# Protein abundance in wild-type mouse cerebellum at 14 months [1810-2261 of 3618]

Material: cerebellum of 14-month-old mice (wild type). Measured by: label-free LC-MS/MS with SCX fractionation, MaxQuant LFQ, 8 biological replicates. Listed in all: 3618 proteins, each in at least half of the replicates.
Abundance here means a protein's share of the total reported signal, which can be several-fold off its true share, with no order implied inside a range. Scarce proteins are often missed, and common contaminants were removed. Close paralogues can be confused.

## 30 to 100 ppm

| symbol | name |
| --- | --- |
| Aarsd1 | Alanyl-tRNA editing protein Aarsd1 |
| Abcb7 | Iron-sulfur clusters transporter ABCB7, mitochondrial |
| Abce1 | ATP-binding cassette sub-family E member 1 |
| Abcf2 | ATP-binding cassette sub-family F member 2 |
| Abcf3 | ATP-binding cassette sub-family F member 3 |
| Abhd14b | Putative protein-lysine deacylase ABHD14B |
| Abhd16a | Phosphatidylserine lipase ABHD16A |
| Abi2 | Abl interactor 2 |
| Acadsb | Short/branched chain specific acyl-CoA dehydrogenase, mitochondrial |
| Aco1 | Cytoplasmic aconitate hydratase |
| Acsl3 | Fatty acid CoA ligase Acsl3 |
| Acss2 | Acetyl-coenzyme A synthetase, cytoplasmic |
| Actl6b | Actin-like protein 6B |
| Acy1 | Aminoacylase-1 |
| Adam11 | Disintegrin and metalloproteinase domain-containing protein 11 |
| Adgrl3 | Adhesion G protein-coupled receptor L3 |
| Afdn | Afadin |
| Agap1 | Arf-GAP with GTPase, ANK repeat and PH domain-containing protein 1 |
| Agap3 | Arf-GAP with GTPase, ANK repeat and PH domain-containing protein 3 |
| Agl | Glycogen debranching enzyme |
| Agpat3 | 1-acyl-sn-glycerol-3-phosphate acyltransferase gamma |
| Agrn | Agrin |
| Ahnak | AHNAK nucleoprotein |
| Ajm1 | Apical junction component 1 homolog |
| Ak2 | Adenylate kinase 2, mitochondrial |
| Akap7 | A-kinase anchor protein 7 isoform gamma |
| Alg2 | Alpha-1,3/1,6-mannosyltransferase ALG2 |
| Als2 | Alsin |
| Anxa3 | Annexin A3 |
| Apip | Methylthioribulose-1-phosphate dehydratase |
| Apoc3 | Apolipoprotein C-III |
| Apool | MICOS complex subunit Mic27 |
| Arcn1 | Coatomer subunit delta |
| Arf6 | ADP-ribosylation factor 6 |
| Arfgap2 | ADP-ribosylation factor GTPase-activating protein 2 |
| Arhgap21 | Rho GTPase-activating protein 21 |
| Arhgap44 | Rho GTPase-activating protein 44 |
| Arhgap5 | Rho GTPase-activating protein 5 |
| Arpp19 | cAMP-regulated phosphoprotein 19 |
| Asah1 | Acid ceramidase |
| Asap1 | Arf-GAP with SH3 domain, ANK repeat and PH domain-containing protein 1 |
| Atcay | Caytaxin |
| Atl1 | Atlastin-1 |
| B2m | Beta-2-microglobulin |
| Bag5 | BAG family molecular chaperone regulator 5 |
| Bag6 | Large proline-rich protein BAG6 |
| Bcam | Basal cell adhesion molecule |
| Bcap31 | B-cell receptor-associated protein 31 |
| Bola1 | BolA-like protein 1 |
| Brsk1 | Serine/threonine-protein kinase BRSK1 |
| Brsk2 | BR serine/threonine kinase 2 |
| C1qb | Complement C1q subcomponent subunit B |
| Ca3 | Carbonic anhydrase 3 |
| Cacng2 | Voltage-dependent calcium channel gamma-2 subunit |
| Cadps2 | Ca2+-dependent activator protein for secretion 2 |
| Camk1d | Calcium/calmodulin-dependent protein kinase type 1D |
| Cars1 | Cysteine--tRNA ligase, cytoplasmic |
| Cbr4 | 3-oxoacyl-[acyl-carrier-protein] reductase |
| Cbx1 | Chromobox protein homolog 1 |
| Cbx5 | Chromobox protein homolog 5 |
| Ccar1 | Cell division cycle and apoptosis regulator protein 1 |
| Ccdc12 | Coiled-coil domain-containing protein 12 |
| Cdc42bpa | Serine/threonine-protein kinase MRCK alpha |
| Cdc5l | Cell division cycle 5-like protein |
| Cdh15 | Cadherin-15 |
| Cep170b | Centrosomal protein of 170 kDa protein B |
| Chgb | Secretogranin-1 |
| Chmp2a | Charged multivesicular body protein 2a |
| Chmp5 | Charged multivesicular body protein 5 |
| Ciapin1 | Anamorsin |
| Clasp1 | CLIP-associating protein 1 |
| Clmn | Calmin |
| Clpb | Mitochondrial disaggregase |
| Cmpk2 | UMP-CMP kinase 2, mitochondrial |
| Cnksr2 | Connector enhancer of kinase suppressor of ras 2 |
| Coa7 | Cytochrome c oxidase assembly factor 7 |
| Coasy | Bifunctional coenzyme A synthase |
| Comt | Catechol O-methyltransferase |
| Copb1 | Coatomer subunit beta |
| Cope | Coatomer subunit epsilon |
| Copg1 | Coatomer subunit gamma-1 |
| Cops6 | COP9 signalosome complex subunit 6 |
| Coq3 | Ubiquinone biosynthesis O-methyltransferase, mitochondrial |
| Cox7a2l | Cytochrome c oxidase subunit 7A2-like, mitochondrial |
| Cpne9 | Copine-9 |
| Cpped1 | Serine/threonine-protein phosphatase CPPED1 |
| Crat | Carnitine O-acetyltransferase |
| Crk | Adapter molecule crk |
| Crtc1 | CREB-regulated transcription coactivator 1 |
| Cryl1 | Lambda-crystallin homolog |
| Cryzl2 | Quinone oxidoreductase-like protein 2 |
| Csnk1a1 | Casein kinase I isoform alpha |
| Csnk2a2 | Casein kinase II subunit alpha' |
| Cul3 | Cullin-3 |
| Cul5 | Cullin-5 |
| Cyfip2 | Cytoplasmic FMR1-interacting protein 2 |
| Cyria | CYFIP-related Rac1 interactor A |
| Czib | CXXC motif containing zinc binding protein |
| Dagla | Diacylglycerol lipase-alpha |
| Ddx42 | ATP-dependent RNA helicase DDX42 |
| Ddx46 | Probable ATP-dependent RNA helicase DDX46 |
| Dguok | Deoxyguanosine kinase, mitochondrial |
| Dhrs4 | Dehydrogenase/reductase SDR family member 4 |
| Dlgap1 | Disks large-associated protein 1 |
| Dnajc8 | DnaJ homolog subfamily C member 8 |
| Dnajc9 | DnaJ homolog subfamily C member 9 |
| Dock9 | Dedicator of cytokinesis 9 |
| Dpp10 | Inactive dipeptidyl peptidase 10 |
| Dtna | Dystrobrevin alpha |
| Ebp | 3-beta-hydroxysteroid-Delta(8),Delta(7)-isomerase |
| Ech1 | Delta(3,5)-Delta(2,4)-dienoyl-CoA isomerase, mitochondrial |
| Efr3b | Protein EFR3 homolog B |
| Eif2a | Eukaryotic translation initiation factor 2A |
| Eif2s2 | Eukaryotic translation initiation factor 2 subunit 2 |
| Eif3a | Eukaryotic translation initiation factor 3 subunit A |
| Eif3b | Eukaryotic translation initiation factor 3 subunit B |
| Eif3c | Eukaryotic translation initiation factor 3 subunit C |
| Eif3f | Eukaryotic translation initiation factor 3 subunit F |
| Eif3g | Eukaryotic translation initiation factor 3 subunit G |
| Eif4g1 | Eukaryotic translation initiation factor 4 gamma 1 |
| Elmo1 | Engulfment and cell motility protein 1 |
| Emc2 | ER membrane protein complex subunit 2 |
| Emc8 | ER membrane protein complex subunit 8 |
| Eml2 | Echinoderm microtubule-associated protein-like 2 |
| Endod1 | Endonuclease domain-containing 1 protein |
| Eps8 | Epidermal growth factor receptor kinase substrate 8 |
| Esyt1 | Extended synaptotagmin-1 |
| Ethe1 | Persulfide dioxygenase ETHE1, mitochondrial |
| Exoc4 | Exocyst complex component 4 |
| Exoc8 | Exocyst complex component 8 |
| F2 | Prothrombin |
| Faf2 | FAS-associated factor 2 |
| Faim2 | Protein lifeguard 2 |
| FAM120A | Constitutive coactivator of PPAR-gamma-like protein 1 |
| Fam120c | Constitutive coactivator of PPAR-gamma-like protein 2 |
| Fam131b | Protein FAM131B |
| Fam169a | Soluble lamin-associated protein of 75 kDa |
| Fam177a1 | Protein FAM177A1 |
| Farsa | Phenylalanine--tRNA ligase alpha subunit |
| Fat1 | FAT atypical cadherin 1 |
| Fat2 | Protocadherin Fat 2 |
| Fbl | rRNA 2'-O-methyltransferase fibrillarin |
| Fdps | Farnesyl pyrophosphate synthase |
| Fdxr | NADPH:adrenodoxin oxidoreductase, mitochondrial |
| Fetub | Fetuin-B |
| Fn1 | Fibronectin |
| Folh1 | Glutamate carboxypeptidase 2 |
| Fxn | Frataxin, mitochondrial |
| G3bp1 | Ras GTPase-activating protein-binding protein 1 |
| Gabbr2 | Gamma-aminobutyric acid type B receptor subunit 2 |
| Gabra6 | Gamma-aminobutyric acid receptor subunit alpha-6 |
| Gatad2b | Transcriptional repressor p66-beta |
| Gatd1 | Glutamine amidotransferase-like class 1 domain-containing protein 1 |
| Gcat | 2-amino-3-ketobutyrate coenzyme A ligase, mitochondrial |
| Gclc | Glutamate--cysteine ligase catalytic subunit |
| Gfer | FAD-linked sulfhydryl oxidase ALR |
| Gfus | GDP-L-fucose synthase |
| Ggct | Gamma-glutamylcyclotransferase |
| Git1 | ARF GTPase-activating protein GIT1 |
| Gjb6 | Gap junction beta-6 protein |
| Glrx5 | Glutaredoxin-related protein 5, mitochondrial |
| Gmppb | Mannose-1-phosphate guanylyltransferase catalytic subunit beta |
| Golga3 | Golgin subfamily A member 3 |
| Gorasp2 | Golgi reassembly-stacking protein 2 |
| Gpr37l1 | G-protein coupled receptor 37-like 1 |
| Gpt | Alanine aminotransferase 1 |
| Gripap1 | GRIP1 associated protein 1 |
| Grk2 | Beta-adrenergic receptor kinase 1 |
| Gss | Glutathione synthetase |
| Gstm5 | Glutathione S-transferase Mu 5 |
| Gstm7 | Glutathione S-transferase Mu 7 |
| Gsto1 | Glutathione S-transferase omega-1 |
| Gtf2i | General transcription factor II-I |
| Gtf3c4 | General transcription factor 3C polypeptide 4 |
| H13 | Histocompatibility 13 |
| H1f10 | H1 histone family, member X |
| Hapln4 | Hyaluronan and proteoglycan link protein 4 |
| Hcn1 | Potassium/sodium hyperpolarization-activated cyclic nucleotide-gated channel 1 |
| Hdac2 | Histone deacetylase 2 |
| Hint3 | Adenosine 5'-monophosphoramidase HINT3 |
| Hip1 | Huntingtin-interacting protein 1 |
| Hip1r | Huntingtin-interacting protein 1-related protein |
| Hmgb3 | High mobility group protein B3 |
| Hook3 | Protein Hook homolog 3 |
| Huwe1 | E3 ubiquitin-protein ligase HUWE1 |
| Hycc2 | Hyccin 2 |
| Ide | Insulin-degrading enzyme |
| Ighg2c | Ig gamma-2A chain C region secreted form |
| Impdh2 | Inosine-5'-monophosphate dehydrogenase 2 |
| Inpp5f | Phosphatidylinositide phosphatase SAC2 |
| Iqsec2 | IQ motif and SEC7 domain-containing protein 2 |
| Isca1 | Iron-sulfur cluster assembly 1 homolog, mitochondrial |
| Isca2 | Iron-sulfur cluster assembly 2 homolog, mitochondrial |
| Iscu | Iron-sulfur cluster assembly enzyme ISCU |
| Ist1 | IST1 homolog |
| Itgb1 | Integrin beta-1 |
| Itih3 | Inter-alpha-trypsin inhibitor heavy chain H3 |
| Itih4 | Inter alpha-trypsin inhibitor, heavy chain 4 |
| Jam3 | Junctional adhesion molecule C |
| Jup | Junction plakoglobin |
| Kbtbd11 | Kelch repeat and BTB domain-containing protein 11 |
| Kcnab2 | Voltage-gated potassium channel subunit beta-2 |
| Kcnj10 | ATP-sensitive inward rectifier potassium channel 10 |
| Kif1a | Kinesin-like protein KIF1A |
| Kpna3 | Importin subunit alpha-4 |
| Ktn1 | Kinectin |
| Kyat3 | Kynurenine--oxoglutarate transaminase 3 |
| L2hgdh | L-2-hydroxyglutarate dehydrogenase, mitochondrial |
| Lactb | Serine beta-lactamase-like protein LACTB, mitochondrial |
| Lama5 | Laminin subunit alpha-5 |
| Lamtor1 | Ragulator complex protein LAMTOR1 |
| Larp1 | La-related protein 1 |
| Limch1 | LIM and calponin homology domains 1 |
| Lnpep | Leucyl-cystinyl aminopeptidase |
| Lrrc47 | Leucine-rich repeat-containing protein 47 |
| Lrsam1 | E3 ubiquitin-protein ligase LRSAM1 |
| Lsm3 | U6 snRNA-associated Sm-like protein LSm3 |
| Luc7l2 | Putative RNA-binding protein Luc7-like 2 |
| Luzp1 | Leucine zipper protein 1 |
| Lyn | Tyrosine-protein kinase Lyn |
| Lztfl1 | Leucine zipper transcription factor-like protein 1 |
| Manf | Mesencephalic astrocyte-derived neurotrophic factor |
| Map2k2 | Dual specificity mitogen-activated protein kinase kinase 2 |
| Map7d2 | MAP7 domain-containing protein 2 |
| Mark3 | MAP/microtubule affinity-regulating kinase 3 |
| Mb | Myoglobin |
| Mcu | Calcium uniporter protein, mitochondrial |
| Micos13 | MICOS complex subunit MIC13 |
| Mindy2 | Ubiquitin carboxyl-terminal hydrolase MINDY-2 |
| Mink1 | Misshapen-like kinase 1 |
| Mocs3 | Adenylyltransferase and sulfurtransferase MOCS3 |
| Mrpl13 | Large ribosomal subunit protein uL13m |
| Mta2 | Metastasis-associated protein MTA2 |
| Mtss2 | Protein MTSS 2 |
| Myo18a | Unconventional myosin-XVIIIa |
| Nacad | NAC-alpha domain-containing protein 1 |
| Nans | N-acetylneuraminate-9-phosphate synthase |
| Ncam2 | Neural cell adhesion molecule 2 |
| Ncdn | Neurochondrin |
| Nck1 | SH2/SH3 adapter protein Nck1 |
| Neo1 | Neogenin |
| Nf1 | Neurofibromin |
| Nid1 | Nidogen-1 |
| Nif3l1 | NIF3-like protein 1 |
| Nln | Neurolysin, mitochondrial |
| Nomo1 | BOS complex subunit NOMO1 |
| Nova2 | RNA-binding protein Nova-2 |
| Nploc4 | Nuclear protein localization protein 4 homolog |
| Nptx1 | Neuronal pentraxin-1 |
| Nqo1 | NAD(P)H dehydrogenase [quinone] 1 |
| Nt5c3a | Cytosolic 5'-nucleotidase 3A |
| Nt5dc3 | 5'-nucleotidase domain-containing protein 3 |
| Nudcd3 | NudC domain-containing protein 3 |
| Nudt5 | ADP-sugar pyrophosphatase |
| Nup62 | Nuclear pore glycoprotein p62 |
| Opalin | Opalin |
| Osbp | Oxysterol-binding protein 1 |
| P01843 | Ig lambda-1 chain C region |
| Pabpn1 | Polyadenylate-binding protein 2 |
| Pcyt1a | Choline-phosphate cytidylyltransferase A |
| Pcyt2 | Ethanolamine-phosphate cytidylyltransferase |
| Pde4b | Phosphodiesterase |
| Pde6d | Retinal rod rhodopsin-sensitive cGMP 3',5'-cyclic phosphodiesterase subunit delta |
| Pdlim5 | ENH isoform 1b |
| Pdxdc1 | Pyridoxal-dependent decarboxylase domain-containing protein 1 |
| Pex19 | Peroxisomal biogenesis factor 19 |
| Pfdn5 | Prefoldin subunit 5 |
| Pfdn6 | Prefoldin subunit 6 |
| Pfkl | ATP-dependent 6-phosphofructokinase, liver type |
| Pgm2 | Phosphopentomutase |
| Pgm3 | Phosphoacetylglucosamine mutase |
| Pin4 | Peptidyl-prolyl cis-trans isomerase NIMA-interacting 4 |
| Pip5k1c | Phosphatidylinositol 4-phosphate 5-kinase type-1 gamma |
| Pithd1 | PITH domain-containing protein 1 |
| Pitpnc1 | Cytoplasmic phosphatidylinositol transfer protein 1 |
| Pkia | cAMP-dependent protein kinase inhibitor alpha |
| Plaa | Phospholipase A-2-activating protein |
| Plekhd1 | Pleckstrin homology domain-containing family D member 1 |
| Plg | Plasminogen |
| Plpp3 | Phospholipid phosphatase 3 |
| Pnn | Pinin |
| Pnpo | Pyridoxine-5'-phosphate oxidase |
| Poldip3 | Polymerase delta-interacting protein 3 |
| Polr2a | DNA-directed RNA polymerase II subunit RPB1 |
| Por | NADPH--cytochrome P450 reductase |
| Ppfia3 | Liprin-alpha-3 |
| Ppfia4 | Liprin-alpha 4 |
| Ppm1g | Protein phosphatase 1G |
| Ppp1r12a | Protein phosphatase 1 regulatory subunit 12A |
| Ppp1r16b | Protein phosphatase 1 regulatory inhibitor subunit 16B |
| Ppp2r5b | Serine/threonine-protein phosphatase 2A 56 kDa regulatory subunit beta isoform |
| Pqbp1 | Polyglutamine-binding protein 1 |
| Preb | Guanine nucleotide-exchange factor SEC12 |
| Prep | Prolyl endopeptidase |
| Prkacb | cAMP-dependent protein kinase catalytic subunit beta |
| Prkce | Protein kinase C epsilon type |
| Prmt1 | Protein arginine N-methyltransferase 1 |
| Prpf40a | Pre-mRNA-processing factor 40 homolog A |
| Prune2 | Protein prune homolog 2 |
| Psd2 | PH and SEC7 domain-containing protein 2 |
| Psmb3 | Proteasome subunit beta type-3 |
| Psmd1 | 26S proteasome non-ATPase regulatory subunit 1 |
| Psmd5 | 26S proteasome non-ATPase regulatory subunit 5 |
| Psmd7 | 26S proteasome non-ATPase regulatory subunit 7 |
| Ptbp1 | Polypyrimidine tract-binding protein 1 |
| Ptges2 | Prostaglandin E synthase 2 |
| Ptgr3 | Prostaglandin reductase-3 |
| Pts | 6-pyruvoyl tetrahydrobiopterin synthase |
| Pym1 | Partner of Y14 and mago |
| Q91V76 | Ester hydrolase C11orf54 homolog |
| Rab12 | Ras-related protein Rab-12 |
| Rab3gap2 | Rab3 GTPase-activating protein non-catalytic subunit |
| Rab8a | Ras-related protein Rab-8A |
| Rabep1 | Rab GTPase-binding effector protein 1 |
| Rabl6 | Rab-like protein 6 |
| Rad23a | UV excision repair protein RAD23 homolog A |
| Rae1 | mRNA export factor |
| Ranbp3 | Ran-binding protein 3 |
| Rap1b | Ras-related protein Rap-1b |
| Rap1gap2 | Rap1 GTPase-activating protein 2 |
| Rasa3 | Ras GTPase-activating protein 3 |
| Rbbp4 | Histone-binding protein RBBP4 |
| Rbm17 | Splicing factor 45 |
| Rbm25 | RNA-binding protein 25 |
| Rbm26 | RNA-binding protein 26 |
| Rbp1 | Retinol-binding protein 1 |
| Rcc1 | Regulator of chromosome condensation |
| Rcc2 | Protein RCC2 |
| Reps1 | RalBP1-associated Eps domain-containing protein 1 |
| Reps2 | RalBP1-associated Eps domain-containing protein 2 |
| Rexo2 | Oligoribonuclease, mitochondrial |
| Rims2 | Regulating synaptic membrane exocytosis protein 2 |
| Rnmt | mRNA cap guanine-N(7) methyltransferase |
| RO60 | RNA-binding protein Ro60 |
| Rpl23 | Large ribosomal subunit protein uL14 |
| Rpl28 | Large ribosomal subunit protein eL28 |
| Rpl36 | Large ribosomal subunit protein eL36 |
| Rprd1b | Regulation of nuclear pre-mRNA domain-containing protein 1B |
| Rps25 | Small ribosomal subunit protein eS25 |
| Rps29 | Small ribosomal subunit protein uS14 |
| Rptor | Regulatory-associated protein of mTOR |
| Rsrc2 | Arginine/serine-rich coiled-coil protein 2 |
| Rsu1 | Ras suppressor protein 1 |
| Ryr2 | Ryanodine receptor 2 |
| Sart3 | Spliceosome associated factor 3, U4/U6 recycling protein |
| Sbds | Ribosome maturation protein SBDS |
| Sbf1 | Myotubularin-related protein 5 |
| Scn2b | Sodium channel regulatory subunit beta-2 |
| Sdcbp | Syntenin-1 |
| Sec31a | Protein transport protein Sec31A |
| Selenbp1/Selenbp2 | Methanethiol oxidase |
| Serpinc1 | Antithrombin-III |
| Sf3b5 | Splicing factor 3B subunit 5 |
| Sh3bgrl | Adapter Sh3bgrl |
| Sh3glb1 | Endophilin-B1 |
| Shf | SH2 domain-containing adapter protein F |
| Shisa6 | Shisa family member 6 |
| Shmt2 | Serine hydroxymethyltransferase, mitochondrial |
| Skt | Sickle tail protein |
| Slc1a4 | Neutral amino acid transporter A |
| Slc25a25 | Mitochondrial adenyl nucleotide antiporter SLC25A25 |
| Slc27a1 | Long-chain fatty acid transport protein 1 |
| Slc38a3 | Sodium-coupled neutral amino acid transporter 3 |
| Slc44a1 | Choline transporter-like protein 1 |
| Slc6a5 | Transporter |
| Slc8a1 | Sodium/calcium exchanger 1 |
| Smad2 | Mothers against decapentaplegic homolog 2 |
| Smap1 | Stromal membrane-associated protein 1 |
| Smarce1 | SWI/SNF-related matrix-associated actin-dependent regulator of chromatin subfamily E member 1 |
| Smc1a | Structural maintenance of chromosomes protein 1A |
| Smc3 | Structural maintenance of chromosomes protein 3 |
| Smu1 | WD40 repeat-containing protein SMU1 |
| Snap23 | Synaptosomal-associated protein 23 |
| Snph | Syntaphilin |
| Snrk | SNF-related serine/threonine-protein kinase |
| Snrnp40 | U5 small nuclear ribonucleoprotein 40 kDa protein |
| Snrpd1 | Small nuclear ribonucleoprotein Sm D1 |
| Snrpn/Snrpb | Small nuclear ribonucleoprotein-associated protein N |
| Snw1 | SNW domain-containing protein 1 |
| Snx4 | Sorting nexin-4 |
| Snx6 | Sorting nexin-6 |
| Son | Protein SON |
| Sorbs2 | Sorbin and SH3 domain-containing protein 2 |
| Sord | Sorbitol dehydrogenase |
| Spag9 | C-Jun-amino-terminal kinase-interacting protein 4 |
| Specc1 | Cytospin-B |
| Spin1 | Spindlin-1 |
| Sqor | Sulfide:quinone oxidoreductase, mitochondrial |
| Srgap1 | SLIT-ROBO Rho GTPase-activating protein 1 |
| Srgap3 | SLIT-ROBO Rho GTPase-activating protein 3 |
| Srrm1 | Serine/arginine repetitive matrix protein 1 |
| Stard10 | START domain-containing protein 10 |
| Stim1 | Stromal interaction molecule 1 |
| Stk24 | Serine/threonine-protein kinase 24 |
| Strn | Striatin |
| Stub1 | E3 ubiquitin-protein ligase CHIP |
| Stxbp3 | Syntaxin-binding protein 3 |
| Stxbp5 | Syntaxin-binding protein 5 |
| Suox | Sulfite oxidase, mitochondrial |
| Syn3 | Synapsin-3 |
| Synj2bp | Synaptojanin-2-binding protein |
| Synrg | Synergin gamma |
| Tbc1d15 | TBC1 domain family member 15 |
| Tdrkh | Tudor and KH domain-containing protein |
| Tgm2 | Protein-glutamine gamma-glutamyltransferase 2 |
| Them4 | Acyl-coenzyme A thioesterase THEM4 |
| Tial1 | Nucleolysin TIAR |
| Timm44 | Mitochondrial import inner membrane translocase subunit TIM44 |
| Timm50 | Mitochondrial import inner membrane translocase subunit TIM50 |
| Tiprl | TIP41-like protein |
| Tmed10 | Transmembrane emp24 domain-containing protein 10 |
| Tnpo1 | Transportin-1 |
| Tomm34 | Mitochondrial import receptor subunit TOM34 |
| Tor1aip1 | Torsin-1A-interacting protein 1 |
| Tp53bp1 | TP53-binding protein 1 |
| Tprg1l | Tumor protein p63-regulated gene 1-like protein |
| Tra2a | Transformer-2 protein homolog alpha |
| Trap1 | Heat shock protein 75 kDa, mitochondrial |
| Trio | Triple functional domain protein |
| Tsc22d3 | TSC22 domain family protein 3 |
| Tsfm | Elongation factor Ts, mitochondrial |
| Tsg101 | Tumor susceptibility gene 101 protein |
| Tsn | Translin |
| Ttc7b | Tetratricopeptide repeat protein 7B |
| Ttc9 | Tetratricopeptide repeat protein 9A |
| Twf2 | Twinfilin-2 |
| Txndc17 | Thioredoxin domain-containing protein 17 |
| Txnrd2 | Thioredoxin reductase 2, mitochondrial |
| Uap1l1 | UDP-N-acetylhexosamine pyrophosphorylase-like protein 1 |
| Uba3 | NEDD8-activating enzyme E1 catalytic subunit |
| Ubap2l | Ubiquitin-associated protein 2-like |
| Ube2o | (E3-independent) E2 ubiquitin-conjugating enzyme UBE2O |
| Ubtf | Nucleolar transcription factor 1 |
| Uggt1 | UDP-glucose:glycoprotein glucosyltransferase 1 |
| Upf1 | Regulator of nonsense transcripts 1 |
| Uqcc1 | Ubiquinol-cytochrome c reductase complex assembly factor 1 |
| Usp15 | Ubiquitin carboxyl-terminal hydrolase 15 |
| Usp7 | Ubiquitin carboxyl-terminal hydrolase 7 |
| Vars2 | Valine--tRNA ligase, mitochondrial |
| Vbp1 | Prefoldin subunit 3 |
| Vps28 | Vacuolar protein sorting-associated protein 28 homolog |
| Vps45 | Vacuolar protein sorting-associated protein 45 |
| Vwa8 | von Willebrand factor A domain-containing protein 8 |
| Wasf3 | Actin-binding protein WASF3 |
| Washc2 | WASH complex subunit 2 |
| Wasl | Actin nucleation-promoting factor WASL |
| Wdr13 | WD repeat-containing protein 13 |
| Wdr44 | WD repeat-containing protein 44 |
| Wdr48 | WD repeat-containing protein 48 |
| Wdr5 | WD repeat-containing protein 5 |
| Wnk2 | Serine/threonine-protein kinase WNK2 |
| Xpo1 | Exportin-1 |